**Soluble VEGF for 1 h versus untreated mouse aortic endothelial cells**

Serum-starved mouse aortic endothelial cells were seeded on uncoated culture plastic with or without VEGF in the medium and harvested after 1 h. VEGF signals through VEGFR2 to drive endothelial migration, proliferation and inflammatory gene expression.

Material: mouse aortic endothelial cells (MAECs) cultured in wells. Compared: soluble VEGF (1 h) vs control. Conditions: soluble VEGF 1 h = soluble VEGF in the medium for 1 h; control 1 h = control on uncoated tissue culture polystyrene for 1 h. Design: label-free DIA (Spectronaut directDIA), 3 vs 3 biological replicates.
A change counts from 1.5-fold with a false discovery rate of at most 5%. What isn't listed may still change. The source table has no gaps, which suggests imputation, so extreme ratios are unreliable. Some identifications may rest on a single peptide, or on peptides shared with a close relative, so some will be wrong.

Of 5779 proteins tested, 2 were higher and none lower in “soluble VEGF 1 h” than in “control 1 h”.

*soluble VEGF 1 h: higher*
Symbol	Accession	Protein name	Fold change
Ptgs2	Q05769	Prostaglandin G/H synthase 2	7.7-fold
Fosb	P13346	Protein FosB	5.3-fold

Both proteins that rose, COX-2 (Ptgs2) and FosB, are immediate-early genes known to be induced by VEGFR2 signalling in endothelial cells.